== FBXL4, F-box/LRR-repeat protein 4, Homo sapiens ==

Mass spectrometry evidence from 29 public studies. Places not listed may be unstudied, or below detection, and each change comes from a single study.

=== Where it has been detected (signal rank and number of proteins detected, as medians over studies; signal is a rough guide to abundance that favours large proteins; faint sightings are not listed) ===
• NT2-D1 cells [#2500 of 5000 (1 study)]
• D283 Med cells [#4900 of 9600 (1 study)]
• PANC-1 cells [#4800 of 8600 (1 study)]
• NCI-H660 cells [#5100 of 9500 (1 study)]
• mesenchymal stem cells [#4200 of 6300 (1 study)]
• COR-L24 cells [#5100 of 8500 (1 study)]
• lymphoma cell lines [#6000 of 9100 (1 study)]
• HEK293 cells [#7400 of 11000 (1 study)]
• MDA-MB-468 cells [#7500 of 11000 (1 study)]
• LS180 cells [#7600 of 11000 (1 study)]

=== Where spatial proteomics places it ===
• mitochondrial membrane [HCC827 cells, MCF7 cells, NCI-H322 cells, U251 cells]
• mitochondrion [NCI-H1568 cells, NCI-H1975 cells, NCI-H2009 cells, NCI-H727 cells]

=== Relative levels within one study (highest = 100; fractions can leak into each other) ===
• HCC2157 cells 100, HCC1599 cells 75, MDA-MB-231 cells 72, MDA-MB-468 cells 62, down to HCC1937 cells 54
• SEM cells 100, ALL-PO cells 93, SUP-B15 cells 91, MOLT-14 cells 90, down to BE-13 cells 39

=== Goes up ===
• cultured human cells (FamC set) | Torin vs DMSO | 1.4-fold (n=4)
• human HMC3 microglial cells | Torin2 (24 h) vs DMSO | 2-fold (n=3)
• proliferative early-passage human IMR90 lung fibroblasts | serum starvation (0.01% FBS, 1 day) vs complete medium | 1.8-fold (n=3)
• H9 human embryonic stem cells differentiating into induced neurons by NGN2 induction | day 12 vs day 0 of neuronal differentiation | 1.5-fold (n=2)
• human iPSC-derived cells carrying doxycycline-inducible NGN2, cultured feeder-free | day 7 of neuronal induction vs undifferentiated iPSCs | 2.3-fold (n=3)
• human iPSC-derived cells carrying doxycycline-inducible NGN2, cultured feeder-free | day 14 of neuronal induction vs undifferentiated iPSCs | 3.1-fold (n=3)
• human KOLF2.1J iPSCs differentiated into neurons in culture | day 7 of neuronal differentiation vs undifferentiated iPSCs | 2.7-fold (n=5)
• human KOLF2.1J iPSCs differentiated into neurons in culture | day 10 of neuronal differentiation vs undifferentiated iPSCs | 1.8-fold (n=5)
• human KOLF2.1J iPSCs differentiated into neurons in culture | day 14 of neuronal differentiation vs undifferentiated iPSCs | 1.6-fold (n=5)
• human KOLF2.1J iPSCs differentiated into neurons in culture | day 21 of neuronal differentiation vs undifferentiated iPSCs | 2.1-fold (n=5)
• bioprinted 3D vascularized placenta barrier tissue models made from primary human trophoblasts and stroma cells | late-stage vs early-stage model | quantified only in Late primary (n=3)
• human ReNcell neural stem cells differentiated into neurons | day 18 vs day 0 of neuronal induction, 2D culture | 1.3-fold (n=2)
• human SK-MEL-2 melanoma cells | CDS2 knockout vs control sgRNA | 2.1-fold (n=4)

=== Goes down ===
• primary B cells isolated from human peripheral blood and cultured | EBV infection (4 days) vs uninfected | 1.7-fold (n=3)
• primary B cells isolated from human peripheral blood and cultured | EBV infection (7 days) vs uninfected | 1.7-fold (n=3)
• primary B cells isolated from human peripheral blood and cultured | EBV infection (14 days) vs uninfected | 1.7-fold (n=3)
• primary B cells isolated from human peripheral blood and cultured | EBV infection (28 days) vs uninfected | 1.9-fold (n=3)
• laser-microdissected epithelial cells from human fallopian tube lesions and high-grade serous carcinoma | invasive carcinoma vs FOXJ1-negative epithelium | 1.9-fold (n=6)
• human HEK293T cells | chronic heat stress 39 °C for 1 day vs 37 °C, wild type | 2.2-fold (n=3)
• proliferative early-passage human IMR90 lung fibroblasts | DMAG-17 (3 days) vs untreated | quantified only in untreated (n=3)
• human hiPSC-derived Ngn2-induced neurons vs human hiPSCs | Ngn2-induced neurons (18 days) vs hiPSCs | 4-fold (n=2)
• human induced pluripotent stem cells 201B7 vs human dermal fibroblasts HDF1388 in culture | iPSC 201B7 vs parental dermal fibroblasts | 1.8-fold (n=3)
• human U251 glioblastoma cells under continuous temozolomide treatment | temozolomide for 6 days vs untreated | 1.8-fold (n=5)

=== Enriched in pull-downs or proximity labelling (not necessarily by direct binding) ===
• anti-FLAG pull-downs from mitochondria of human HEK293T cells | TOMM22-FLAG pull-down vs empty vector pull-down, both after tBu-PhoX crosslinking | quantified only in TOMM22-FLAG crosslinked (n=5)
• APEX2 proximity-labelling streptavidin pull-downs from human U2OS Flp-In T-REx cells expressing mitochondria-anchored FRB-FIS1 | APEX2-ULK1-K46I vs APEX2 alone, both tethered to mitochondria | quantified only in ULK1 K46I (n=3)